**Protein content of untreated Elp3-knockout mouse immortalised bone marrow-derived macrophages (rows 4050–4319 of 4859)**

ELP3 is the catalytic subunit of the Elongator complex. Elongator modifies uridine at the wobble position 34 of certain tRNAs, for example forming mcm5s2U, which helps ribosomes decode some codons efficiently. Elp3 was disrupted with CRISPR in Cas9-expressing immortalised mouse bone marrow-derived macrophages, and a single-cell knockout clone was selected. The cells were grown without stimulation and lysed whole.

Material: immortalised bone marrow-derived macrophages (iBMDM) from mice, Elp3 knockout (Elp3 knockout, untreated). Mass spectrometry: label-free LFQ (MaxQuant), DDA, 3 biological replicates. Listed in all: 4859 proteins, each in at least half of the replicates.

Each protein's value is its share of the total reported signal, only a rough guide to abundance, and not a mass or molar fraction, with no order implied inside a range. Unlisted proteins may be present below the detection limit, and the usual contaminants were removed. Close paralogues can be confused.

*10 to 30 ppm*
symbol,protein
Aars2,"Alanine--tRNA ligase, mitochondrial"
Acbd5,Acyl-CoA-binding domain-containing protein 5
Acot13,Acyl-coenzyme A thioesterase 13
Acox1,Peroxisomal acyl-coenzyme A oxidase 1
Adar,Double-stranded RNA-specific adenosine deaminase
Alkbh8,tRNA (carboxymethyluridine(34)-5-O)-methyltransferase ALKBH8
Ank2,Ankyrin-2
Ankrd44,Serine/threonine-protein phosphatase 6 regulatory ankyrin repeat subunit B
Ap3m1,AP-3 complex subunit mu-1
Appl1,DCC-interacting protein 13-alpha
Arb2a,Cotranscriptional regulator ARB2A
Arf4,ADP-ribosylation factor 4
Arhgap21,Rho GTPase-activating protein 21
Arhgap22,Rho GTPase-activating protein 22
Ascc2,Activating signal cointegrator 1 complex subunit 2
Atn1,Atrophin-1
Atp13a3,Polyamine-transporting ATPase 13A3
Atpaf2,ATP synthase mitochondrial F1 complex assembly factor 2
Atxn3,Ataxin-3
Aven,Cell death regulator Aven
Bard1,BRCA1-associated RING domain protein 1
Bbc3,Bcl-2-binding component 3
Bicra,BRD4-interacting chromatin-remodeling complex-associated protein
Bnip1,Vesicle transport protein SEC20
Borcs6,BLOC-1-related complex subunit 6
Brat1,Integrator complex assembly factor BRAT1
Bsdc1,BSD domain-containing protein 1
Casp2,Caspase-2
Casp7,Caspase-7
Ccdc59,Thyroid transcription factor 1-associated protein 26
Ccl9,C-C motif chemokine 9
Cd37,Leukocyte antigen CD37
Cd63,CD63 antigen
Cdc26,Anaphase-promoting complex subunit CDC26
Cdc42bpb,Serine/threonine-protein kinase MRCK beta
Cdk8,Cyclin-dependent kinase 8
Cdk9,Cyclin-dependent kinase 9
Cenpc,Centromere protein C
Cep350,Centrosome-associated protein 350
Cep63,Centrosomal protein of 63 kDa
Cep76,Centrosomal protein of 76 kDa
Chd7,Chromodomain-helicase-DNA-binding protein 7
Chd8,Chromodomain-helicase-DNA-binding protein 8
Chek1,Serine/threonine-protein kinase Chk1
Cic,Protein capicua homolog
Clptm1l,Lipid scramblase CLPTM1L
Cmss1,Protein CMSS1
Cmtr1,Cap-specific mRNA (nucleoside-2'-O-)-methyltransferase 1
Cnnm4,Metal transporter CNNM4
Cnot10,CCR4-NOT transcription complex subunit 10
Cog5,Conserved oligomeric Golgi complex subunit 5
Crbn,Protein cereblon
Csnk1g1,Casein kinase I isoform gamma-1
Cuedc2,CUE domain-containing protein 2
Cwc25,Pre-mRNA-splicing factor CWC25 homolog
Dad1,Dolichyl-diphosphooligosaccharide--protein glycosyltransferase subunit DAD1
Dcp1a,mRNA-decapping enzyme 1A
Dda1,DET1- and DDB1-associated protein 1
Ddx28,Probable ATP-dependent RNA helicase DDX28
Dennd11,DENN domain-containing protein 11
Dhrs7b,Dehydrogenase/reductase SDR family member 7B
Dhx8,ATP-dependent RNA helicase DHX8
Dmac2,Distal membrane-arm assembly complex protein 2
Dna2,DNA replication ATP-dependent helicase/nuclease DNA2
Dnajc16,DnaJ homolog subfamily C member 16
Dock4,Dedicator of cytokinesis protein 4
Dtd2,D-aminoacyl-tRNA deacylase 2
Ece1,Endothelin-converting enzyme 1
Eef2k,Eukaryotic elongation factor 2 kinase
Eef2kmt,Protein-lysine N-methyltransferase EEF2KMT
Eefsec,Selenocysteine-specific elongation factor
Eif2ak2,"Interferon-induced, double-stranded RNA-activated protein kinase"
Eif4g3,Eukaryotic translation initiation factor 4 gamma 3
Epg5,Ectopic P granules protein 5 homolog
Ephx1,Epoxide hydrolase 1
Epn1,Epsin-1
Ercc6l,DNA excision repair protein ERCC-6-like
Faap100,Fanconi anemia core complex-associated protein 100
Fam185a,Protein FAM185A
Fbh1,F-box DNA helicase 1
Fbxl8,F-box/LRR-repeat protein 8
Fbxo38,F-box only protein 38
Fgd2,"FYVE, RhoGEF and PH domain-containing protein 2"
Fhip2a,FHF complex subunit HOOK interacting protein 2A
Fhit,Bis(5'-adenosyl)-triphosphatase
Fibp,Acidic fibroblast growth factor intracellular-binding protein
Fkbpl,FK506-binding protein-like
Foxred1,FAD-dependent oxidoreductase domain-containing protein 1
Fpgs,"Folylpolyglutamate synthase, mitochondrial"
Fut8,"Alpha-(1,6)-fucosyltransferase"
Galnt4,Polypeptide N-acetylgalactosaminyltransferase 4
Gbe1,"1,4-alpha-glucan-branching enzyme"
Gcc2,GRIP and coiled-coil domain-containing protein 2
Gcnt1,"Beta-1,3-galactosyl-O-glycosyl-glycoprotein beta-1,6-N-acetylglucosaminyltransferase"
Glrx,Glutaredoxin-1
Glul,Glutamine synthetase
Gnptab,N-acetylglucosamine-1-phosphotransferase subunits alpha/beta
Grpel2,"GrpE protein homolog 2, mitochondrial"
Hint3,Adenosine 5'-monophosphoramidase HINT3
Hjurp,Holliday junction recognition protein
Hook2,Protein Hook homolog 2
Ifrd2,Interferon-related developmental regulator 2
Ikbkb,Inhibitor of nuclear factor kappa-B kinase subunit beta
Il16,Pro-interleukin-16
Il1rap,Interleukin-1 receptor accessory protein
Il1rn,Interleukin-1 receptor antagonist protein
Impa2,Inositol monophosphatase 2
Ints10,Integrator complex subunit 10
Ints6,Integrator complex subunit 6
Isoc1,Isochorismatase domain-containing protein 1
Itfg2,KICSTOR complex protein ITFG2
Itprid2,Protein ITPRID2
Itprip,"Inositol 1,4,5-trisphosphate receptor-interacting protein"
Kansl1,KAT8 regulatory NSL complex subunit 1
Kansl2,KAT8 regulatory NSL complex subunit 2
Kif14,Kinesin-like protein KIF14
Kif18b,Kinesin-like protein KIF18B
Kif2c,Kinesin-like protein KIF2C
Klhdc2,Kelch domain-containing protein 2
Kmt2d,Histone-lysine N-methyltransferase 2D
Lat2,Linker for activation of T-cells family member 2
Lias,"Lipoyl synthase, mitochondrial"
Lipt2,"Octanoyl-[acyl-carrier-protein]:protein N-octanoyltransferase LIPT2, mitochondrial"
Lpcat2,Lysophosphatidylcholine acyltransferase 2
Lrrc41,Leucine-rich repeat-containing protein 41
Lsm3,U6 snRNA-associated Sm-like protein LSm3
Lsm6,U6 snRNA-associated Sm-like protein LSm6
Lzic,Protein LZIC
Maea,E3 ubiquitin-protein transferase MAEA
Map2k7,Dual specificity mitogen-activated protein kinase kinase 7
Marcksl1,MARCKS-related protein
Mars2,"Methionine--tRNA ligase, mitochondrial"
Mcee,"Methylmalonyl-CoA epimerase, mitochondrial"
Med14,Mediator of RNA polymerase II transcription subunit 14
Med16,Mediator of RNA polymerase II transcription subunit 16
Micu2,"Calcium uptake protein 2, mitochondrial"
Mlf2,Myeloid leukemia factor 2
Mmp12,Macrophage metalloelastase
Mprip,Myosin phosphatase Rho-interacting protein
Mrps15,Small ribosomal subunit protein uS15m
Mtmr10,Myotubularin-related protein 10
Nab1,NGFI-A-binding protein 1
Nck1,SH2/SH3 adapter protein Nck1
Ncoa2,Nuclear receptor coactivator 2
Ndufb6,NADH dehydrogenase [ubiquinone] 1 beta subcomplex subunit 6
Ndufs7,"NADH dehydrogenase [ubiquinone] iron-sulfur protein 7, mitochondrial"
Nedd4l,E3 ubiquitin-protein ligase NEDD4-like
Nfia,Nuclear factor 1 A-type
Nfrkb,Nuclear factor related to kappa-B-binding protein
Nlrp3,"NACHT, LRR and PYD domains-containing protein 3"
Nsd2,Histone-lysine N-methyltransferase NSD2
Nt5dc3,5'-nucleotidase domain-containing protein 3
Nudcd1,NudC domain-containing protein 1
Nudt2,Bis(5'-nucleosyl)-tetraphosphatase [asymmetrical]
Oard1,ADP-ribose glycohydrolase OARD1
Oga,Protein O-GlcNAcase
Orc3,Origin recognition complex subunit 3
Osgep,tRNA N6-adenosine threonylcarbamoyltransferase
Paf1,RNA polymerase II-associated factor 1 homolog
Pard6b,Partitioning defective 6 homolog beta
Pask,PAS domain-containing serine/threonine-protein kinase
Pcif1,mRNA (2'-O-methyladenosine-N(6)-)-methyltransferase
Pde12,"2',5'-phosphodiesterase 12"
Pex6,Peroxisomal ATPase PEX6
Pfdn2,Prefoldin subunit 2
Phf8,Histone lysine demethylase PHF8
Pik3c2a,Phosphatidylinositol 4-phosphate 3-kinase C2 domain-containing subunit alpha
Pik3r5,Phosphoinositide 3-kinase regulatory subunit 5
Pkmyt1,Membrane-associated tyrosine- and threonine-specific cdc2-inhibitory kinase
Plaur,Urokinase plasminogen activator surface receptor
Plekhm1,Pleckstrin homology domain-containing family M member 1
Pola1,DNA polymerase alpha catalytic subunit
Polr2m,DNA-directed RNA polymerase II subunit GRINL1A
Ppm1l,Protein phosphatase 1L
Ppp4r3b,Serine/threonine-protein phosphatase 4 regulatory subunit 3B
Prkdc,DNA-dependent protein kinase catalytic subunit
Prmt9,Protein arginine N-methyltransferase 9
Prr14,Proline-rich protein 14
Ptk2,Focal adhesion kinase 1
Pusl1,tRNA pseudouridine synthase-like 1
Pycr1,"Pyrroline-5-carboxylate reductase 1, mitochondrial"
Q8K207,Uncharacterized protein C1orf21 homolog
Qrich1,Transcriptional regulator QRICH1
Rad17,Cell cycle checkpoint protein RAD17
Ralbp1,RalA-binding protein 1
Rassf1,Ras association domain-containing protein 1
Rbm4b/Rbm4,RNA-binding protein 4B
Recql,ATP-dependent DNA helicase Q1
Recql4,ATP-dependent DNA helicase Q4
Renbp,N-acylglucosamine 2-epimerase
Retreg3,Reticulophagy regulator 3
Rfc4,Replication factor C subunit 4
Riok3,Serine/threonine-protein kinase RIO3
Rnaset2b/Rnaset2a,Ribonuclease T2-B
Rnf149,E3 ubiquitin-protein ligase RNF149
Rpusd1,RNA pseudouridylate synthase domain-containing protein 1
Sacs,Sacsin
Sec24a,Protein transport protein Sec24A
Sfxn2,Sideroflexin-2
Sh2b2,SH2B adapter protein 2
Shkbp1,SH3KBP1-binding protein 1
Shprh,E3 ubiquitin-protein ligase SHPRH
Sigmar1,Sigma non-opioid intracellular receptor 1
Sinhcaf,SIN3-HDAC complex-associated factor
Ska1,SKA complex subunit 1
Slc2a6,"Solute carrier family 2, facilitated glucose transporter member 6"
Slc30a5,Proton-coupled zinc antiporter SLC30A5
Slc35e1,Solute carrier family 35 member E1
Slc38a10,Solute carrier family 38 member 10
Slc38a2,Sodium-coupled neutral amino acid symporter 2
Slc43a2,Large neutral amino acids transporter small subunit 4
Slc9a6,Sodium/hydrogen exchanger 6
Smarcal1,SWI/SNF-related matrix-associated actin-dependent regulator of chromatin subfamily A-like protein 1
Smg1,Serine/threonine-protein kinase SMG1
Snrpf,Small nuclear ribonucleoprotein F
Snx20,Sorting nexin-20
Snx27,Sorting nexin-27
Snx8,Sorting nexin-8
Spag5,Sperm-associated antigen 5
Spdl1,Protein Spindly
Spg11,Spatacsin
Spty2d1,Protein SPT2 homolog
Srbd1,S1 RNA-binding domain-containing protein 1
Srgap3,SLIT-ROBO Rho GTPase-activating protein 3
St8sia4,"CMP-N-acetylneuraminate-poly-alpha-2,8-sialyltransferase"
Stard7,"StAR-related lipid transfer protein 7, mitochondrial"
Stk38l,Serine/threonine-protein kinase 38-like
Sugp1,SURP and G-patch domain-containing protein 1
Syap1,Synapse-associated protein 1
Tamm41,"Phosphatidate cytidylyltransferase, mitochondrial"
Tbc1d10b,TBC1 domain family member 10B
Tdrd3,Tudor domain-containing protein 3
Tefm,"Transcription elongation factor, mitochondrial"
Timm13,Mitochondrial import inner membrane translocase subunit Tim13
Timm8a1,Mitochondrial import inner membrane translocase subunit Tim8 A
Tmed3,Transmembrane emp24 domain-containing protein 3
Tmem109,Voltage-gated monoatomic cation channel TMEM109
Tnrc6b,Trinucleotide repeat-containing gene 6B protein
Trim41,E3 ubiquitin-protein ligase TRIM41
Trim56,E3 ubiquitin-protein ligase TRIM56
Trip10,Cdc42-interacting protein 4
Tspo,Translocator protein
Ttk,Dual specificity protein kinase TTK
Tubgcp3,Gamma-tubulin complex component 3
Txnl4a,Thioredoxin-like protein 4A
Ube3c,Ubiquitin-protein ligase E3C
Ubl3,Ubiquitin-like protein 3
Ubtd1,Ubiquitin domain-containing protein 1
Unc119,Protein unc-119 homolog A
Usp1,Ubiquitin carboxyl-terminal hydrolase 1
Usp24,Ubiquitin carboxyl-terminal hydrolase 24
Usp3,Ubiquitin carboxyl-terminal hydrolase 3
Vars2,"Valine--tRNA ligase, mitochondrial"
Vcpkmt,Protein N-lysine methyltransferase METTL21D
Vps28,Vacuolar protein sorting-associated protein 28 homolog
Vps39,Vam6/Vps39-like protein
Vti1b,Vesicle transport through interaction with t-SNAREs homolog 1B
Wdr37,WD repeat-containing protein 37
Wdr45b,WD repeat domain phosphoinositide-interacting protein 3
Xrn1,5'-3' exoribonuclease 1
Zdhhc21,Palmitoyltransferase ZDHHC21
Zfp36l1,mRNA decay activator protein ZFP36L1
Zmiz1,Zinc finger MIZ domain-containing protein 1
Zmynd19,Zinc finger MYND domain-containing protein 19
Znf277,Zinc finger protein 277
Znf318,Zinc finger protein 318
Znf516,Zinc finger protein 516
Zswim8,Zinc finger SWIM domain-containing protein 8
Zyg11b,Protein zyg-11 homolog B
Zzef1,Zinc finger ZZ-type and EF-hand domain-containing protein 1